# Phosphatidylcholine species in mock-infected human MRC-9 fibroblasts

MRC-9 is a human lung fibroblast strain from a female donor. These cells were grown to confluence, deprived of serum and mock-infected with medium lacking virus, as the uninfected control in a study of how human cytomegalovirus changes host phosphatidylcholine (PC). PC species were measured by reverse-phase LC-MS/MS and are named by total acyl carbons and double bonds.

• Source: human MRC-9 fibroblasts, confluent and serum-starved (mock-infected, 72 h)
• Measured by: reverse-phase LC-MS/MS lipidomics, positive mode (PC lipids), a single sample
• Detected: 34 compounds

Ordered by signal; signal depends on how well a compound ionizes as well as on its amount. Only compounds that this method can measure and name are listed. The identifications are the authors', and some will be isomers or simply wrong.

• PC 34:1
• PC 32:1
• PC 34:2
• PC 36:2
• PC 36:1
• PC 32:0
• PC 32:2
• PC 36:4
• PC 30:0
• PC 36:3
• PC 34:3
• PC 38:5
• PC 38:4
• PC 36:5
• PC 38:3
• PC 38:6
• PC 34:0
• PC 40:7
• PC 34:4
• PC 40:4
• PC 40:5
• PC 40:3
• PC 38:1
• PC 28:1
• PC 40:2
• PC 42:6
• PC 42:5
• PC 42:4
• PC 42:3
• PC 42:2
• PC 44:5
• PC 42:1
• PC 44:6
• PC 46:5

PC 34:1 and PC 32:1 are the most prominent species, followed by PC 34:2 and PC 36:2. Very long species are scarce.